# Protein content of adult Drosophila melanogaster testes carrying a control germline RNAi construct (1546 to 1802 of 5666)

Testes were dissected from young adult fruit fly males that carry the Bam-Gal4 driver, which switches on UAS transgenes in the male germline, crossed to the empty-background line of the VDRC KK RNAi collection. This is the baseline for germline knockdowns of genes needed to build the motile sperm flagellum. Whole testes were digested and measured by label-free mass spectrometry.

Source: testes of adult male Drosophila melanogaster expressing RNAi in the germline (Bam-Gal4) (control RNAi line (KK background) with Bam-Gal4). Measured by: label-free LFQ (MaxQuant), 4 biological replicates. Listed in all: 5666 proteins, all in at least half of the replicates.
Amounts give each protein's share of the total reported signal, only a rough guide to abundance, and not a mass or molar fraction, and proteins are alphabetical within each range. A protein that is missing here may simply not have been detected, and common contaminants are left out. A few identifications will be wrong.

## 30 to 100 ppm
- Trehalase (A1ZAE9)
- Acetyl-CoA acetyltransferase 1, isoform A (Acat1) [Q9W3N9]
- Angiotensin-converting enzyme-related protein (Acer) [Q9VLJ6]
- Accessory gland-specific peptide 26Aa (Acp26Aa) [P10333]
- Acylphosphatase-2 (Acyp2) [Q9VF36]
- ADD domain-containing protein 1, isoform A (ADD1) [A1Z8R2]
- Adenylosuccinate lyase (AdSL) [Q9VEP6]
- Adenylosuccinate synthetase (Adss) [Q9Y0Y2]
- Glycogen debranching enzyme (Agl) [Q7KVP4]
- Adenosylhomocysteinase-like 1 (AhcyL1) [Q9VZX9]
- Amun, isoform A (Amun) [Q9VYV4]
- Uncharacterized protein, isoform B (anon-EST:Posey178) [Q9VHQ8]
- RE33981p (anon-EST:Posey268) [Q9W5T4]
- Mitochondrial 2-oxoglutarate/malate carrier protein (anon-WO0140519.190) [Q9VZ93]
- FI09604p (anon-WO0140519.251) [Q9VRC3]
- GH11218p (anon-WO0140519.54) [Q9VMP0]
- LD24696p (Ar4) [Q7JVH6]
- Activity-regulated cytoskeleton associated protein 1 (Arc1) [Q7K1U0]
- Short-chain specific acyl-CoA dehydrogenase, mitochondrial (Arc42) [Q9VDT1]
- ADP-ribosylation factor-like protein 6-interacting protein 1 (Arl6IP1) [Q9VES1]
- Actin-like protein 53D (Arp53D) [P45891]
- ATPase H(+)-transporting accessory protein 2 (ATP6AP2) [Q9VHG4]
- ATP synthase subunit g (ATPsynGL) [Q9VLY0]
- Uncharacterized protein, isoform A (BcDNA:AT09463) [Q9VDT4]
- LP16467p (BcDNA:AT18037) [Q9VZW6]
- AT27976p (BcDNA:AT27976) [Q9VJK3]
- RE18604p (BcDNA:RE18604) [Q7JRI6]
- Uncharacterized protein, isoform C (BcDNA:RE30346) [Q9VCD9]
- E2 ubiquitin-conjugating enzyme (BcDNA:RE63412) [Q8SYG3]
- Ubiquitin-conjugating enzyme E2 N (ben) [P35128]
- Uncharacterized protein (BG:DS07851.8) [Q9VJP6]
- Mitochondrial import inner membrane translocase subunit Tim16 (blp) [Q9VF08]
- Mitochondrial fission process protein 1 (bs13c01.y1) [Q9VX02]
- Calpain-A (CalpA) [Q11002]
- RNA-binding protein cabeza (caz) [Q27294]
- cbs [A0A0B4K864]
- Centrosomal protein of 97 kDa (Cep97) [Q9VQV7]
- Probable methylthioribulose-1-phosphate dehydratase (CG11134) [Q9VY93]
- LD21545p (cg12129) [Q7JW66]
- GEO10822p1 (CG13212) [A1Z8I5]
- BolA-like protein DDB_G0274169 (CG13621) [Q9VC53]
- CHK kinase-like domain-containing protein (CG13665) [Q8IMT4]
- Succinate dehydrogenase assembly factor 2-A, mitochondrial (CG14757) [Q4V5I9]
- Beta-glucuronidase (CG15117-RB) [A0A0B4LFU6]
- Uncharacterized protein (CG2077) [Q9VZW4]
- Persulfide dioxygenase ETHE1, mitochondrial (CG30022;CG30023) [Q86PD3]
- Copper homeostasis protein cutC homolog (CG6136) [Q9VF71]
- PITH domain-containing protein CG6153 (CG6153) [Q9VK68]
- E3 ubiquitin-protein ligase RNF181 homolog (CG7694) [Q9VE61]
- Inosine triphosphate pyrophosphatase (CG8891) [Q9VMW7]
- UBX domain-containing protein 7 (CG8892-RB) [Q7K4I5]
- Coiled-coil-helix-coiled-coil-helix domain containing 3 (Chchd3) [Q9VA18]
- Charged multivesicular body protein 1, isoform A (Chmp1) [Q95SH2]
- Translocon-associated protein subunit gamma (CK01296) [Q9VL69]
- Casein kinase II subunit beta' (CkIIbeta2) [O96863]
- F-actin-capping protein subunit alpha (cpa) [Q9W2N0]
- Cleavage and polyadenylation specificity factor subunit 6 (Cpsf6) [Q9VSH4]
- Adapter molecule Crk (Crk) [Q9XYM0]
- COP9 signalosome complex subunit 6 (CSN6) [Q9VCY3]
- Uncharacterized protein (Ctr9L) [Q9W1T9]
- Cathepsin B, isoform A (CtsB) [Q9VY87]
- Cullin-2 (Cul2) [Q9V9R2]
- AT30637p (dbf) [Q9VKS7]
- Protein DEK (Dek) [A1ZAK4]
- Anon1A4 (Df31) [O16043]
- Dihydropteridine reductase (Dhpr) [Q9VSU6]
- ATP-dependent RNA helicase DHX15 homolog (Dhx15) [Q7K3M5]
- Discs large 1, isoform R (dlg1) [M9PHK8]
- Dynein light intermediate chain (Dlic) [Q9VZ20]
- RING-type E3 ubiquitin transferase (Dmel\CG11414) [Q9W149]
- GM14292p (Dmel\CG11444) [Q9W4J4]
- IP09423p (Dmel\CG11726) [Q9VTH9]
- IP09524p (Dmel\CG11815) [Q9W057]
- Uncharacterized protein (Dmel\CG13008) [Q9VXC2]
- Trans-1,2-dihydrobenzene-1,2-diol dehydrogenase (Dmel\CG13280) [Q9VJH7]
- Uncharacterized protein, isoform B (Dmel\CG13449) [M9PI68]
- NADPH-dependent diflavin oxidoreductase 1 (Dmel\CG13667) [Q9VSJ5]
- GH07286p (Dmel\CG13850) [Q9VD14]
- FI08001p (Dmel\CG13870) [A1ZBT8]
- Uncharacterized protein (Dmel\CG13991) [Q9VMG8]
- IP06473p (Dmel\CG14130) [Q9VTP1]
- GH08353p (Dmel\CG14183) [Q9VW72]
- LD43047p (Dmel\CG14712) [Q9VGL0]
- Peptidyl-prolyl cis-trans isomerase (Dmel\CG14715) [Q9VGK3]
- Uncharacterized protein (Dmel\CG15040) [Q9VWS5]
- IP07030p (Dmel\CG15124) [Q4V5L1]
- FI19322p1 (Dmel\CG15128) [A1ZBP5]
- IP12209p (Dmel\CG15337) [Q9W3I7]
- Uncharacterized protein (Dmel\CG15459) [Q9VR92]
- Uncharacterized protein, isoform B (Dmel\CG15824) [Q9VPV1]
- LD23868p (Dmel\CG16721) [Q9W461]
- IP08031p (Dmel\CG16739) [Q4V671]
- AT28382p (Dmel\CG16854) [Q9VKK3]
- IP06960p (Dmel\CG16957) [Q9VJY5]
- Ribokinase (Dmel\CG17010) [Q9VK96]
- CFA20 domain-containing protein (Dmel\CG17118) [Q9VKR1]
- Uncharacterized protein, isoform A (Dmel\CG17271) [Q9VDI5]
- ABC transporter domain-containing protein (Dmel\CG1801) [Q9VRG5]
- GH18325p (Dmel\CG18568) [Q7K2Q5]
- Pyridoxal phosphate homeostasis protein (Dmel\CG1983) [Q9VA97]
- EG:BACH48C10.2 protein (Dmel\CG2854) [Q9W4Z5]
- GEO11848p1 (Dmel\CG30324) [Q058Z8]
- IP04476p (Dmel\CG31007) [Q4V6F6]
- Ketoreductase domain-containing protein (Dmel\CG31548) [Q8IPP8]
- GH08043p (Dmel\CG3223) [Q9VHX2]
- FI06051p (Dmel\CG32459) [Q9VNQ6]
- Uncharacterized protein, isoform A (Dmel\CG32713) [Q8IRN3]
- GH27858p (Dmel\CG3345) [Q9VPM3]
- MIP06432p1 (Dmel\CG34325) [Q9VXC1]
- Nucleosome assembly protein 1-like 4 (Dmel\CG3708) [Q7KW25]
- LD12305p (Dmel\CG4115) [Q9VGA3]
- LD39232p2 (Dmel\CG43346) [M9NEW0]
- Uncharacterized protein, isoform A (Dmel\CG43397) [A0A0B4K7L9]
- Uncharacterized protein (Dmel\CG4744) [A1Z9C4]
- Uncharacterized protein, isoform D (Dmel\CG4829) [A8JV25]
- AT24188p (Dmel\CG5327) [Q7JY26]
- LD23561p (Dmel\CG5854) [Q9VCF8]
- GH09088p (Dmel\CG6304) [Q9VJF6]
- Activator of basal transcription 1 (Dmel\CG6999) [Q9W393]
- GH28796p (Dmel\CG8001) [Q8SX92]
- LD35289p (Dmel\CG8003) [Q9VTB0]
- LD35843p (Dmel\CG8187) [Q7K1W5]
- Uncharacterized protein (Dmel\CG8508) [Q9VFY5]
- FI22935p1 (Dmel\CG8746) [A1Z7J0]
- Tubulin-specific chaperone A (Dmel\CG9072) [Q9VXY1]
- F-box domain-containing protein (Dmel\CG9316) [Q9VIK3]
- Coiled-coil domain-containing protein 43 (Dmel\CG9586) [Q8SYU0]
- GH05942p (DmTOM1) [Q9VSZ1]
- Dynein axonemal assembly factor 4 (Dnaaf4) [Q9VKJ5]
- SH2/SH3 adapter protein dreadlocks (dock) [Q8IPW2]
- Deoxyuridine 5'-triphosphate nucleotidohydrolase (dUTPase) [Q9V3I1]
- Translation initiation factor eIF2B subunit gamma (eIF2Bgamma) [A1ZA22]
- Eukaryotic translation initiation factor 3 subunit F-1 (eIF3f1) [Q9VN50]
- Eukaryotic translation initiation factor 5 (eIF5) [Q9VXK6]
- Elongator complex protein 5 (Elp5) [Q24050]
- Protein encore (enc) [Q8MSX1]
- Electron transfer flavoprotein-ubiquinone oxidoreductase (Etf-QO) [Q7JWF1]
- Protein anoxia up-regulated (fau) [C0HK95]
- Amino acid transporter transmembrane domain-containing protein (FBgn 52081) [Q8IQF3]
- Unc-112-related protein (Fit1) [Q9VZI3]
- Fondue, isoform B (fon) [Q9VIX7]
- Glucose-6-phosphate 1-dehydrogenase (G6pdl) [Q9VNW4]
- Glycosylphosphatidylinositol anchor attachment 1 (GAA1) [Q9W464]
- Aldose 1-epimerase (Galml3) [Q9VKF7]
- non-specific serine/threonine protein kinase (GckIII) [Q9VEN3]
- Gelsolin (Gel) [Q07171]
- Putative hydroxypyruvate isomerase (Gip) [P36951]
- Golgin-245 (Golgin245) [Q9W1R3]
- Glutathione S transferase D10, isoform A (GstD10) [Q9VGA1]
- Protein HBS1 (HBS1) [Q9W074]
- Heme oxygenase (Ho) [Q9VGJ9]
- Protein I'm not dead yet 2 (Indy2) [Q9VDQ0]
- Kinesin-like protein Klp59C (Klp59C) [Q9W1U4]
- Glutamate-rich WD repeat-containing protein 1 (l(2)09851) [Q8SYL1]
- Lethal (2) k09913, isoform G (l(2)k09913) [A0A0B4LGC6]
- L-2-hydroxyglutarate dehydrogenase, mitochondrial (L2HGDH) [Q9VJ28]
- Phosphatidylinositol-binding clathrin assembly protein LAP (lap) [Q9VI75]
- Lectin-29Ca (lectin-29Ca) [Q9VLM0]
- Liquid facets, isoform C (lqf) [Q7KU93]
- E3 ubiquitin-protein ligase listerin (Ltn1) [Q9VW09]
- Nuclear pore complex protein Nup88 (mbo) [Q9GYU8]
- Misexpression suppressor of KSR 2, isoform C (MESK2) [Q9I7V6]
- Chromodomain-helicase-DNA-binding protein Mi-2 homolog (Mi-2) [O97159]
- Mitochondrial Rho GTPase (Miro) [Q8IMX7]
- Myosin light chain alkali (Mlc1) [P06742]
- Dosage compensation regulator mle (mle) [P24785]
- Multiplexin, isoform E (Mp) [Q86BH1]
- Large ribosomal subunit protein uL11m (mRpL11) [Q9VFJ2]
- Male sterile (2) 34Fe (ms(2)34Fe) [Q9VJT4]
- LD12946p (MSBP) [Q9VXM4]
- FI04596p (Msr-110) [Q9VRM5]
- Histone-like protein 18C (Mst77F) [P16909]
- Cytochrome c oxidase subunit 1 (mt:CoI) [P00399]
- Sodium chloride cotransporter 69, isoform E (Ncc69) [M9PI37]
- NADH dehydrogenase [ubiquinone] flavoprotein 1, mitochondrial (ND-51) [Q9VMI3]
- IP12902p (NEST:bs02f09) [Q9VCL2]
- Uncharacterized protein, isoform B (NEST:bs23f04) [M9PBM5]
- Protein NipSnap (Nipsnap) [Q9VXK0]
- NADH dehydrogenase [ubiquinone] 1 beta subcomplex subunit 11, mitochondrial (NP15.6) [Q9V3L7]
- Niemann-Pick type C-1a, isoform E (Npc1a) [X2J9B0]
- NPC intracellular cholesterol transporter 2 homolog a (Npc2a) [Q9VQ62]
- 5'-nucleotidase (NT5E-2) [Q8SZY4]
- Nuak family kinase, isoform F (Nuak) [A0A0B4K707]
- Nuclear pore glycoprotein p62 (Nup62) [Q7JXF5]
- Odorant binding protein c (Obp51a) [Q7KE33]
- protein O-GlcNAcase (Oga) [Q9VDC9]
- Delta-1-pyrroline-5-carboxylate synthase (P5CS) [Q9VNW6]
- Peroxin-19 (Pex19) [Q8IP97]
- Phosducin-like protein 2 (PhLP2) [Q8MR62]
- LD28067p (Pi3K68D) [Q7K3H0]
- LD33695p (pins) [Q9VB22]
- Calcium-transporting ATPase (PMCA) [Q59DP9]
- POC1 centriolar protein homolog (Poc1) [Q9VU65]
- AT19571p (PPYR1) [Q9VXX1]
- Proteasome subunit beta type (Prosbeta2R1) [Q9W470]
- RNA-binding protein Pasilla (ps) [A0A0B4KGY6]
- Ubiquitin carboxyl-terminal hydrolase puf (puf) [Q9VC56]
- Pyruvate kinase (Pykl4) [Q9VVH0]
- Quaking related 58E-2, isoform A (qkr58E-2) [Q9W254]
- Villin-like protein quail (qua) [Q23989]
- GTP-binding nuclear protein Ran-like (Ran-like) [Q9VUN3]
- LD23155p (Rbpn-5) [Q9W2M0]
- Regulator of chromosome condensation (Rcc1) [P25171]
- Protein RER1 (Rer1) [Q9VBU6]
- Rho GDP-dissociation inhibitor 3 (RhoGDI) [Q9VW59]
- Tubulin polymerization-promoting protein homolog (ringer) [Q9VV43]
- Receptor mediated endocytosis 8, isoform B (Rme-8) [A0A0B4LFW6]
- Dynein light chain roadblock (robl) [Q7KMS3]
- Rho-associated protein kinase (Rok) [X2JKQ8]
- Rox8, isoform B (Rox8) [Q9VCE3]
- GEO08380p1 (RPA3) [Q9VYW3]
- AT31219p (Rpn13R) [Q9W4E6]
- Reticulon-like protein (Rtnl2) [Q9VIB7]
- Pleckstrin homology domain-containing family F member 1 homolog (rush) [O76902]
- Probable N-acetyltransferase san (san) [Q9NHD5]
- Schumacher-levy (schuy) [Q9VW64]
- Succinyl-CoA:3-ketoacid-coenzyme A transferase, mitochondrial (Scot) [Q9W058]
- GH15296p (Scp1) [Q8MSI2]
- Probable 26S proteasome complex subunit sem1 (Sem1) [Q9VM46]
- Splicing factor 3B subunit 1 (Sf3b1) [Q9VPR5]
- Uncharacterized protein (Ski8) [Q9XZ19]
- Protein sly1 homolog (Slh) [Q24179]
- Sterile20-like kinase, isoform F (Slik) [B7YZQ1]
- Small nuclear ribonucleoprotein-associated protein B (SmB) [Q05856]
- Protein singed (sn) [Q24524]
- Sorting nexin-3 (Snx3) [Q9VG51]
- Sorbitol dehydrogenase (Sord1) [O97479]
- Sphingosine-1-phosphate lyase (Sply) [Q9V7Y2]
- Transcription elongation factor SPT5 (Spt5) [Q9V460]
- Sulfide:quinone oxidoreductase, mitochondrial (Sqor) [Q9VZF6]
- Signal recognition particle 19 kDa protein (Srp19) [P49963]
- FACT complex subunit Ssrp1 (Ssrp) [Q05344]
- CAAX prenyl protease (ste24a) [Q7K172]
- ADP-ribose glycohydrolase OARD1 (Targ1) [Q9VP69]
- CD109 antigen (Tep2) [Q9VLY9]
- Testis-enriched HMG-box-containing protein 2, isoform A (tHMG2) [Q9VCZ4]
- Tiggrin (Tig) [Q9VMD9]
- SD19278p (Tim23) [Q8MRW1]
- Mitochondrial import inner membrane translocase subunit Tim9 (Tim9a) [Q9VYD7]
- Toucan, isoform A (toc) [Q9VQM0]
- Thioredoxin-2 (Trx2) [Q9V429]
- AT03158p (Tssk2) [Q8T4D4]
- AT11276p (TTLL6B) [Q9VB58]
- Twinfilin (twf) [Q9VFM9]
- Splicing factor U2af 38 kDa subunit (U2af38) [Q94535]
- Ubiquitin-like modifier-activating enzyme 5 (Uba5) [Q9VYY3]
- E2 ubiquitin-conjugating enzyme (Ubc87F) [Q9VFR8]
- Nedd8-conjugating enzyme UbcE2M (UbcE2M) [Q9VSF3]
- Ubiquitin conjugation factor E4 B (Ube4B) [Q9VK44]
- uridine/cytidine kinase (Uck) [B7Z0P8]
- Ubiquitin-fold modifier 1 (Ufm1) [A8DYH2]
- AT03545p (wam) [Q9VCN4]
- Protein windbeutel (wbl) [O44342]
- WW domain binding protein 2, isoform F (Wbp2) [M9PFH0]
- WD repeat-containing protein on Y chromosome (WDY) [B4F7L9]
- Folylpolyglutamate synthase (X2JDF2)
- PDZ and LIM domain protein Zasp (Zasp52) [A1ZA47]